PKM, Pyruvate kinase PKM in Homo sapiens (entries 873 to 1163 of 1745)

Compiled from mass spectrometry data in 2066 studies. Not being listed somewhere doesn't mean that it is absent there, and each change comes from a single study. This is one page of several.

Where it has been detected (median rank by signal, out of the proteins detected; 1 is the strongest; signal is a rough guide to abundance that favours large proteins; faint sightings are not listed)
  B cells	rank 120 of 2900 (3 studies, 57 to 370)
  lung fibroblasts on scaffold	rank 44 of 390 (1 study)
  premotor cortex	rank 140 of 3700 (1 study)
  cortical plate	rank 120 of 2600 (1 study)
  vestibular schwannoma	rank 54 of 530 (1 study)
  uterosacral ligament	rank 70 of 870 (1 study)
  NP/inner annulus fibrosus	rank 75 of 990 (1 study)
  hepatocyte-like cells	rank 140 of 3300 (1 study)
  prostate tumor orthograft (Homo sapiens with Mus musculus)	rank 130 of 3000 (1 study)
  sural nerve	rank 75 of 920 (1 study)
  K029A cells	rank 200 of 6600 (1 study)
  liver spheroids	rank 150 of 3700 (2 studies, 100 to 210)
  nucleus pulposus	rank 74 of 830 (1 study)
  C3A cells	rank 150 of 3400 (1 study)
  skin epidermis	rank 40 of 240 (1 study)
  sputum	rank 98 of 1400 (4 studies, 63 to 100)
  drain fluid	rank 100 of 1500 (1 study)
  sweat	rank 80 of 920 (2 studies, 76 to 85)
  bone marrow plasma cells	rank 190 of 4900 (2 studies, 72 to 310)
  outer foreskin	rank 68 of 600 (1 study)
  HCT-15 cells	rank 220 of 5900 (2 studies, 22 to 410)
  placental villi (Homo sapiens with Zika virus)	rank 160 of 3200 (1 study)
  jaw bone	rank 39 of 190 (1 study)
  placental villi	rank 160 of 3200 (1 study)
  abdominal aorta	rank 72 of 600 (1 study)
  fibroblasts (Homo sapiens with Human betaherpesvirus 5)	rank 240 of 6900 (1 study)
  inner foreskin	rank 72 of 580 (1 study)
  annulus fibrosus	rank 30 of 100 (1 study)
  wound fluid	rank 83 of 750 (1 study)
  visceral adipose tissue	rank 150 of 2300 (3 studies, 100 to 210)
  telencephalic organoids	rank 250 of 5900 (1 study)
  placenta	rank 130 of 1600 (3 studies, 32 to 140)
  appendix	rank 160 of 2000 (1 study)
  vitreous humor	rank 86 of 600 (4 studies, 59 to 250)
  intestine	rank 180 of 2400 (2 studies, 150 to 220)
  palmar fascia	rank 48 of 160 (1 study)
  OCI-AML2 cells	rank 280 of 5200 (2 studies, 6 to 560)
  subcutaneous adipose tissue	rank 220 of 3100 (4 studies, 160 to 390)
  induced hepatocytes	rank 300 of 5900 (1 study)
  SaOS-2 cells	rank 330 of 7000 (1 study)
  adipocytes	rank 240 of 3700 (2 studies, 38 to 450)
  hematopoietic stem cells	rank 230 of 3500 (1 study)
  chorionic villi	rank 130 of 1100 (2 studies, 71 to 200)
  1411H cells	rank 180 of 2100 (1 study)
  fingerprint skin	rank 31 of 57 (1 study)
  articular cartilage superficial zone	rank 46 of 120 (1 study)
  bone marrow leukemic blasts	rank 200 of 2200 (1 study)
  vertebral bone	rank 82 of 360 (1 study)
  intracranial artery	rank 90 of 420 (1 study)
  NB4 cells	rank 320 of 4900 (2 studies, 29 to 600)
  semen	rank 120 of 720 (1 study)
  saliva	rank 100 of 500 (14 studies, middle half 90 to 120)
  bronchoalveolar lavage fluid (Homo sapiens with Severe acute respiratory syndrome coronavirus 2)	rank 130 of 720 (1 study)
  lens capsule	rank 120 of 680 (2 studies, 79 to 170)
  surgical drain fluid	rank 200 of 1700 (1 study)
  kidney perfusate	rank 91 of 310 (1 study)
  duodenum	rank 190 of 1300 (2 studies, 160 to 220)
  peritoneum	rank 94 of 320 (1 study)
  cerebrospinal fluid	rank 140 of 720 (31 studies, middle half 120 to 160)
  aqueous humor	rank 150 of 740 (6 studies, 78 to 310)
  amygdala	rank 250 of 1700 (1 study)
  exocrine pancreas parenchyma	rank 300 of 2500 (1 study)
  dental plaque (microbial community with Homo sapiens)	rank 300 of 2500 (1 study)
  liver	rank 450 of 4700 (20 studies, middle half 280 to 610)
  platelet-rich fibrin	rank 95 of 180 (1 study)
  follicular fluid	rank 170 of 590 (2 studies, 98 to 250)
  hair shaft	rank 150 of 440 (1 study)
  RT-112 cells	rank 370 of 2600 (2 studies, 11 to 730)
  synovial fluid	rank 150 of 400 (2 studies, 120 to 180)
  seminal plasma	rank 91 of 140 (1 study)
  amniotic fluid cells	rank 350 of 1800 (3 studies, 36 to 440)
  red blood cells	rank 180 of 480 (3 studies, 140 to 200)
  primary hepatocytes	rank 600 of 4900 (3 studies, 440 to 1300)
  exhaled breath condensate (Homo sapiens with Mycobacterium tuberculosis)	rank 140 of 240 (1 study)
  urine	rank 320 of 1200 (10 studies, middle half 220 to 530)
  pancreatic stroma	rank 470 of 2000 (1 study)
  blood serum	rank 230 of 450 (8 studies, middle half 160 to 260)
  blood	rank 340 of 950 (3 studies, 260 to 390)
  bile	rank 510 of 2000 (2 studies, 360 to 660)
  blood plasma	rank 290 of 530 (17 studies, middle half 230 to 350)
  buccal epithelial cells	rank 270 of 440 (1 study)
  OKF6/TERT1 cells	rank 920 of 4100 (1 study)
  cervical squamous cell carcinoma cells	rank 1300 of 6300 (1 study)
  imBMEP-A cells	rank 1000 of 3500 (1 study)
  hepatocyte spheroids	rank 1000 of 3200 (3 studies, 720 to 1100)
  infected red blood cells (Plasmodium falciparum with Homo sapiens)	rank 850 of 1900 (1 study)
  entorhinal cortex	rank 1500 of 4800 (1 study)
  feces (microbial community with Homo sapiens)	rank 1500 of 3000 (1 study)
  hepatocytes	rank 2000 of 4300 (4 studies, 1300 to 2200)
  OMM2.3 cells	rank 1800 of 3300 (1 study)

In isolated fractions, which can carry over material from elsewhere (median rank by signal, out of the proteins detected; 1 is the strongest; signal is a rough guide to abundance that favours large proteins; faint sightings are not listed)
  SiHa cells, cytoplasm	rank 1 of 2200 (1 study)
  fibroblasts, cytosol (Homo sapiens with Murine respirovirus)	rank 2 of 5900 (1 study)
  DiFi cells, extracellular nanoparticles	rank 1 of 1300 (1 study)
  OE21 cells, culture medium	rank 1 of 1200 (1 study)
  hippocampus, lysis buffer extract	rank 2 of 4300 (1 study)
  KM12L4a cells, culture medium	rank 2 of 2700 (1 study)
  fibroblasts, cytosol	rank 3 of 6100 (1 study)
  retina, RIPA buffer extract	rank 3 of 4600 (1 study)
  retina, lysis buffer extract	rank 3 of 4400 (1 study)
  HEK293 cells, soluble fraction	rank 3 of 4300 (1 study)
  MHCCLM3 cells, extracellular vesicles	rank 2 of 1500 (1 study)
  MHCC97L cells, extracellular vesicles	rank 2 of 1500 (1 study)
  cancer-associated myofibroblasts, culture medium	rank 2 of 1000 (1 study)
  engineered vascular tissue, soluble extract	rank 6 of 8100 (1 study)
  pancreatic cancer cell lines, cell surface	rank 4 of 3600 (1 study)
  A549 cells, cytosol	rank 1 of 210 (1 study)
  SUIT-2 cells, culture medium	rank 3 of 1900 (1 study)
  pancreatic cancer cells, culture medium	rank 3 of 1300 (1 study)
  retina, extracellular vesicles	rank 3 of 1300 (1 study)
  Brodmann area 39 cortex, sarkosyl-insoluble fraction	rank 3 of 1200 (1 study)
  U937 cells, culture medium	rank 4 of 2100 (1 study)
  foreskin fibroblasts, cytoplasm	rank 7 of 5900 (1 study)
  trophectoderm stem cells, extracellular vesicles	rank 5 of 2300 (1 study)
  MDA-MB-231 cells, cytosol	rank 8 of 4200 (1 study)
  A549 cells, cytosol (Homo sapiens with Influenza A virus)	rank 2 of 240 (1 study)
  MDA-MB-231 cells, sheddome supernatant	rank 6 of 2100 (1 study)
  pancreatic cancer stem cells, culture medium	rank 5 of 1400 (1 study)
  HCT116 cells, cytoplasm	rank 8 of 3000 (2 studies, 4 to 11)
  lung cancer cell lines, culture medium	rank 9 of 4100 (1 study)
  BEAS-2B cells, cytoplasm	rank 9 of 3800 (1 study)
  iPSC-derived astrocytes, extracellular vesicles	rank 9 of 3600 (1 study)
  white matter, extracellular vesicles	rank 9 of 3500 (1 study)
  brain, total lysate	rank 5 of 1100 (1 study)
  WI-26 fibroblasts, culture medium	rank 7 of 2000 (1 study)
  BxPC-3 cells, extracellular vesicles (Homo sapiens with Rattus norvegicus)	rank 5 of 960 (1 study)
  prostate cancer cells, culture medium	rank 10 of 3600 (2 studies, 5 to 15)
  brain microvascular endothelial cells, culture medium	rank 7 of 1700 (1 study)
  RKO cells, culture medium	rank 8 of 2200 (1 study)
  Huh7 cells, cytoplasm	rank 13 of 5700 (1 study)
  MT-2 cells, culture medium (Homo sapiens with human T-lymphotropic virus 1)	rank 5 of 830 (1 study)
  A549 cells, early endosomes (Homo sapiens with Influenza A virus)	rank 15 of 7400 (1 study)
  pancreatic cancer cell lines, culture medium	rank 10 of 2900 (2 studies, 4 to 15)
  engineered vascular tissue, ECM-enriched extract (guanidine)	rank 16 of 7800 (1 study)
  fibroblasts, mitochondria-enriched membranes	rank 10 of 3100 (1 study)
  HCT116 cells, culture medium	rank 9 of 2500 (1 study)
  iPSC-derived astrocytes, extracellular vesicles (Homo sapiens with JC polyomavirus)	rank 11 of 3600 (1 study)
  BxPC-3 cells, extracellular vesicles	rank 12 of 3600 (2 studies, 9 to 14)
  IGR37 cells, insoluble secretome fraction	rank 4 of 420 (1 study)
  BJ fibroblasts, protein aggregates	rank 8 of 1500 (1 study)
  neutrophils, cytosol	rank 6 of 980 (2 studies, 5 to 8)
  16HBE14o- cells, extracellular vesicles	rank 6 of 830 (1 study)
  pancreatic cells, culture medium	rank 4 of 370 (1 study)
  circulating angiogenic cells, culture medium	rank 7 of 1100 (1 study)
  pancreatic ductal adenocarcinoma cells, secretome	rank 12 of 3100 (1 study)
  primary NK cells, extracellular vesicles	rank 9 of 1700 (1 study)
  ARPE-19 cells, early endosomes	rank 11 of 2600 (1 study)
  brain microvascular endothelial cells, extracellular vesicles (Homo sapiens with Escherichia coli)	rank 8 of 1200 (1 study)
  MIHA cells, extracellular vesicles	rank 10 of 1800 (1 study)
  A431 cells, culture medium	rank 8 of 1100 (1 study)
  pancreatic stellate cells, culture medium	rank 11 of 2100 (1 study)
  NBL-S cells, plasma membrane	rank 17 of 4800 (1 study)
  pancreatic cancer cell lines, nucleus	rank 13 of 2800 (1 study)
  MDA-MB-231 cells, culture medium	rank 11 of 2000 (3 studies, 6 to 14)
  MEG-01 cells, secretome	rank 12 of 2300 (1 study)
  Ewing sarcoma xenograft tumors, plasma membrane (Homo sapiens with Mus musculus)	rank 11 of 1800 (1 study)
  A549 cells, late endosomes (Homo sapiens with Influenza A virus)	rank 22 of 7200 (1 study)
  Expi293F cells, extracellular vesicles	rank 14 of 2900 (1 study)
  MIA PaCa-2 cells, soluble fraction	rank 12 of 2000 (1 study)
  HPDE cells, culture medium	rank 12 of 2000 (1 study)
  BxPC-3 cells, culture medium	rank 14 of 2600 (1 study)
  CD4+ T cells, extracellular vesicles	rank 9 of 1000 (1 study)
  KE-37 cells, centrosomes	rank 16 of 3000 (1 study)
  Capan-2 cells, culture medium	rank 7 of 560 (1 study)
  colorectal cancer cell lines, culture medium	rank 19 of 4100 (1 study)
  MOLM-14 cells, extracellular vesicles	rank 16 of 2800 (1 study)
  HD-MB03 cells, nucleus	rank 14 of 2200 (1 study)
  brain microvascular endothelial cells, extracellular vesicles	rank 12 of 1500 (3 studies, 11 to 14)
  AC16 cells, extracellular vesicles	rank 14 of 2000 (1 study)
  cerebral cortex, synaptoneurosomes	rank 23 of 5400 (1 study)
  HEK293F cells, cytoplasm	rank 24 of 5700 (1 study)
  MIA PaCa-2 cells, culture medium	rank 16 of 2500 (3 studies, 11 to 89)
  virions (Human betaherpesvirus 5 with Homo sapiens)	rank 16 of 2300 (2 studies, 10 to 22)
  seminal plasma, extracellular vesicles	rank 16 of 2200 (1 study)
  prefrontal cortex, large extracellular vesicles	rank 11 of 1100 (1 study)
  AGS cells, extracellular vesicles (Homo sapiens with Helicobacter pylori)	rank 14 of 1600 (1 study)
  HUVEC, culture medium	rank 20 of 3100 (1 study)
  monocyte-derived macrophages, culture medium	rank 11 of 930 (1 study)
  frontal cortex, high-speed pellet	rank 12 of 1100 (1 study)
  LNCaP cells, extracellular vesicles	rank 23 of 3800 (1 study)
  trophectoderm stem cells, cell surface	rank 12 of 1000 (1 study)
  nasal epithelial cells, mucus	rank 24 of 4000 (1 study)
  H2228 cells, culture medium	rank 14 of 1300 (1 study)
  HCT116 cells, membranes	rank 22 of 3100 (2 studies, 16 to 27)
  bronchial epithelial cells, mucus	rank 25 of 4000 (1 study)
  Huh7 cells, culture medium	rank 15 of 1400 (1 study)
  LN-308 cells, culture medium	rank 13 of 1100 (1 study)
  MDA-MB-231 cells, membranes	rank 27 of 4300 (1 study)
  U2OS cells, nucleus	rank 23 of 3100 (1 study)
  C91/PL cells, virions (Homo sapiens with Human T-lymphotropic virus 1)	rank 19 of 2100 (1 study)
  PANC-1 cells, extracellular vesicles	rank 21 of 2500 (1 study)
  hippocampus, RIPA buffer extract	rank 27 of 4200 (1 study)
  angular gyrus, Sarkosyl-soluble fraction	rank 27 of 4000 (1 study)
  glioblastoma cells, culture medium	rank 20 of 2300 (2 studies, 19 to 22)
  brain, extracellular matrix	rank 15 of 1200 (1 study)
  spinal cord, synaptoneurosomes	rank 33 of 5500 (1 study)
  neuroblastoma xenograft, plasma membrane	rank 29 of 4300 (1 study)
  Jurkat cells, extracellular vesicles	rank 25 of 3100 (2 studies, 8 to 42)
  kidney organoids, cellular fraction	rank 29 of 4100 (1 study)
  K562 cells, NP-40-soluble fraction	rank 34 of 5400 (1 study)
  HEK293F cells, cytosol	rank 25 of 2900 (1 study)
  LAPC-4 cells, extracellular vesicles	rank 35 of 5600 (1 study)
  NLF cells, plasma membrane	rank 31 of 4300 (1 study)
  A549 cells, culture medium	rank 18 of 1400 (3 studies, 3 to 28)
  N/TERT keratinocytes, culture medium	rank 13 of 740 (1 study)
  16HBE14o- cells, microvesicles (Homo sapiens with Mycobacteroides abscessus)	rank 33 of 4500 (1 study)
  iPSC-derived astrocytes, culture medium	rank 28 of 3100 (1 study)
  BEL-1 cells, cell surface	rank 24 of 2300 (1 study)
  HEK293T cells, culture medium	rank 20 of 1600 (1 study)
  HaCaT cells, culture medium	rank 17 of 1100 (3 studies, 3 to 31)
  16HBE14o- cells, microvesicles	rank 32 of 3800 (1 study)
  intestinal organoids, culture medium	rank 5 of 92 (1 study)
  dental pulp stem cells, culture medium	rank 25 of 2300 (1 study)
  U937-derived macrophages, culture medium	rank 7 of 180 (1 study)
  HS-5 cells, culture medium	rank 23 of 1900 (1 study)
  PC-3 cells, extracellular vesicles	rank 17 of 1000 (3 studies, 15 to 50)
  HEK293T cells, extracellular vesicles	rank 26 of 2300 (4 studies, 23 to 48)
  H1975 cells, culture medium	rank 19 of 1200 (1 study)
  HL-60 cells, SMA-resistant membranes	rank 21 of 1400 (1 study)
  HEK293 cells, cytosol	rank 26 of 2200 (2 studies, 12 to 41)
  NGP cells, plasma membrane	rank 42 of 5500 (1 study)
  HEK293T cells, FUS droplets	rank 28 of 2400 (1 study)
  AGS cells, extracellular vesicles	rank 22 of 1400 (1 study)
  HPDE6-C7 cells, cell-derived extracellular matrix	rank 14 of 570 (1 study)
  T128 cells, cell surface	rank 31 of 2800 (1 study)
  amniotic epithelial cells, culture medium	rank 18 of 890 (1 study)
  MDA-MB-231 cells, exosomes	rank 14 of 530 (1 study)
  BLaER1 cells, chromatin	rank 42 of 4800 (1 study)
  placental mesenchymal stromal cells, extracellular vesicles	rank 18 of 880 (1 study)
  T98G cells, culture medium	rank 13 of 450 (1 study)
  fetal cortex cerebroids, cellular CHAPS-soluble fraction	rank 32 of 2700 (1 study)
  Jurkat cells, SMA-resistant membranes	rank 24 of 1500 (1 study)
  PANC-1 cells, culture medium	rank 25 of 1600 (3 studies, 21 to 110)
  umbilical cord mesenchymal stem cells, extracellular vesicles	rank 7 of 120 (1 study)
  brain, extracellular vesicles	rank 31 of 2400 (2 studies, 27 to 35)
  MOLM-13 cells, mitochondria	rank 29 of 2100 (1 study)
  glioma cells, extracellular vesicles	rank 20 of 980 (1 study)
  Wharton's jelly mesenchymal stem cells, culture medium	rank 7 of 120 (1 study)
  substantia nigra, neuromelanin granules	rank 27 of 1800 (1 study)
  JEG-3 cells, extracellular vesicles (Homo sapiens with Zika virus)	rank 26 of 1600 (1 study)
  HCC4006 cells, culture medium	rank 19 of 850 (1 study)
  ARPE-19 cells, late endosomes	rank 32 of 2400 (1 study)
  MCF7 cells, extracellular vesicles	rank 29 of 2000 (5 studies, 13 to 120)
  U2OS cells, mitochondria-enriched membranes	rank 41 of 3900 (1 study)
  CD8+ T cells, extracellular vesicles	rank 16 of 580 (1 study)
  HUVEC, extracellular matrix deposit	rank 28 of 1700 (1 study)
  frontal cortex, aggregate-depleted supernatant	rank 27 of 1500 (1 study)
  platelets, secretome	rank 30 of 1900 (1 study)
  HIPEC cells, extracellular vesicles (Homo sapiens with Human betaherpesvirus 5)	rank 33 of 2300 (1 study)
  fibroblasts, mitochondria	rank 34 of 2300 (1 study)
  SU-DHL-5 cells, chromatin	rank 41 of 3400 (1 study)
  apoptotic bodies, extracellular vesicles	rank 34 of 2200 (1 study)
  wound fluid, peptide fraction (<30 kDa filtrate)	rank 21 of 840 (1 study)
  786-O cells, extracellular vesicles	rank 19 of 690 (1 study)
  trophectoderm stem cells, nanovesicles	rank 33 of 2100 (1 study)
  OMM2.5 cells, extracellular vesicles	rank 29 of 1600 (1 study)
  PNT2 cells, membranes	rank 40 of 3000 (1 study)
  virions (Zaire ebolavirus with Homo sapiens)	rank 42 of 3300 (1 study)
  breast cancer cell lines, culture medium	rank 28 of 1500 (1 study)
  MCF7 cells, cytosol	rank 21 of 810 (1 study)
  vascular smooth muscle cells, extracellular vesicles	rank 36 of 2300 (2 studies, 33 to 38)
  HepaRG cells, culture medium	rank 19 of 640 (1 study)
  MDA-MB-231 cells, extracellular vesicles	rank 26 of 1200 (9 studies, middle half 17 to 32)
  LS1034 cells, culture medium	rank 57 of 5700 (1 study)
  iPSC-derived cortical neurons, insoluble fraction	rank 43 of 3200 (1 study)
  HEK293 cells, culture medium	rank 38 of 2500 (1 study)
  cerebral organoids, extracellular vesicles	rank 27 of 1300 (1 study)
  HIPEC cells, extracellular vesicles	rank 36 of 2200 (1 study)
  cancer-associated fibroblasts, culture medium	rank 36 of 2300 (2 studies, 31 to 42)
  3D airway model, culture medium	rank 6 of 61 (1 study)
  IMR-90 cells, lysosomes	rank 28 of 1300 (1 study)
  U2OS cells, mitochondrial membranes	rank 47 of 3600 (1 study)
  naive pluripotent stem cells, chromatin	rank 59 of 5600 (1 study)
  breast cancer bone metastatic cells, Dact1 condensates	rank 26 of 1100 (1 study)
  skin, cellular extract	rank 31 of 1500 (1 study)
  brain white matter, myelin	rank 55 of 4600 (1 study)
  substantia nigra pars compacta, neuromelanin granules	rank 28 of 1200 (1 study)
  RPMI 8226 cells, cell surface	rank 45 of 2900 (2 studies, 43 to 47)
  HPDE H6c7 cells, culture medium	rank 19 of 510 (1 study)
  HCA2 fibroblasts, cytosol	rank 15 of 300 (1 study)
  MT-2 cells, extracellular vesicles (Homo sapiens with human T-lymphotropic virus 1)	rank 21 of 570 (1 study)
  HBEC34-KT cells, culture medium	rank 63 of 5000 (1 study)
  regulatory T cells, extracellular vesicles	rank 26 of 840 (1 study)
  iPSC-derived cardiac fibroblast matrix, decellularized extracellular matrix	rank 69 of 5700 (1 study)
  1411H cells, culture medium	rank 29 of 990 (1 study)
  amniotic mesenchymal stem cells, culture medium	rank 29 of 970 (1 study)
  aortic valve, extracellular vesicles	rank 28 of 900 (1 study)
  Kelly cells, plasma membrane	rank 55 of 3400 (1 study)
  endothelial cells, soluble fraction	rank 22 of 530 (1 study)
  skin fibroblasts, extracellular vesicles	rank 22 of 520 (1 study)
  LN-18 cells, culture medium	rank 22 of 510 (1 study)
  activated naive B cells, cytoplasm	rank 23 of 560 (1 study)